== sbcB (Exodeoxyribonuclease I) in Escherichia coli [P04995] ==

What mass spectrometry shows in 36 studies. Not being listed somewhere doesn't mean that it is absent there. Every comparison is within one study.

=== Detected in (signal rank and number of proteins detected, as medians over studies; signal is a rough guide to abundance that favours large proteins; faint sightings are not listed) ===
* cultured cells (Escherichia coli with Escherichia virus T7)  no. 1200 of 2700 (1 study)
* cultured cells  no. 1100 of 2000 (31 studies, middle half 930 to 1200)
* cultured cells (Escherichia coli with Piromyces finnis)  no. 1000 of 1600 (1 study)
* cultured cells (Escherichia coli with Escherichia phage hildybeyeler)  no. 1400 of 2400 (1 study)
* biofilm  no. 1600 of 2400 (1 study)

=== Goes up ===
* hfq deletion vs wild type [Escherichia coli K-12 MG1655 cells grown in Gutnick minimal medium and nitrogen-starved for 24 h]: 1.4× (n=3)
* 5x rnpA49 amplification vs rnpA49 parent, both at 40 C [Escherichia coli K-12 MG1655 cultures]: 1.4× (n=2)

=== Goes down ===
* 5x rnpA49 amplification vs rnpA49 parent, both at 30 C [Escherichia coli K-12 MG1655 cultures]: 1.4× (n=2)
* mnmA deletion vs wild type [Escherichia coli BW25113 cells grown anaerobically in LB with nitrate]: 2.1× (n=3)